## G6pc1 Glucose-6-phosphatase catalytic subunit 1 in Rattus norvegicus

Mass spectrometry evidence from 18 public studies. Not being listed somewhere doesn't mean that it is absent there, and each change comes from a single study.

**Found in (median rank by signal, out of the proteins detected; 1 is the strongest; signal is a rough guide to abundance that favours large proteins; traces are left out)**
  bone marrow mesenchymal stromal cells [no. 450 of 7300 (1 study)]
  skeletal muscle [no. 500 of 3400 (1 study)]
  lung [no. 610 of 5100 (1 study)]
  INS-1E cells [no. 950 of 10000 (1 study)]
  kidney [no. 1100 of 5100 (5 studies, 710 to 2100)]
  neurointermediate lobe of pituitary [no. 1500 of 7000 (1 study)]
  primary hepatocytes [no. 890 of 2200 (1 study)]
  atrial cardiomyocytes [no. 1400 of 4400 (1 study)]
  testis [no. 1400 of 4400 (2 studies, 1200 to 1600)]
  liver [no. 1800 of 3500 (7 studies, 240 to 2300)]
  cerebellum molecular layer [no. 3000 of 5100 (1 study)]
  spinal cord [no. 4600 of 7100 (1 study)]

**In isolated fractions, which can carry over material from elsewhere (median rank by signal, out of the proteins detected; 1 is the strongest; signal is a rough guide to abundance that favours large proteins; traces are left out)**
  INS-1E cells, cytoplasm [no. 720 of 6800 (1 study)]
  liver, microsomes [no. 760 of 5400 (1 study)]

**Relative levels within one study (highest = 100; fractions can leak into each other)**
  skeletal muscle 100, lung 73, testis 32, kidney 15
  fractions of INS-1E cells: cytoplasm 100, whole 55, nucleus 11, membranes 10

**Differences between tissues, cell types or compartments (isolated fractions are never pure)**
  Rattus norvegicus | brain vs liver | quantified only in liver (n=3)
  Rattus norvegicus INS-1E cells | membrane fraction vs total lysate | 6.5× lower (n=3)
  Rattus norvegicus INS-1E cells | nucleus vs total lysate | 4.9× lower (n=3)
  Rattus norvegicus | kidney vs liver | 1.7× higher (n=3)
  Rattus norvegicus | lung vs kidney | 3.5× higher (n=4)
  Rattus norvegicus | leg muscle vs kidney | 5.5× higher (n=4)
  Rattus norvegicus | testis vs liver | quantified only in liver (n=3)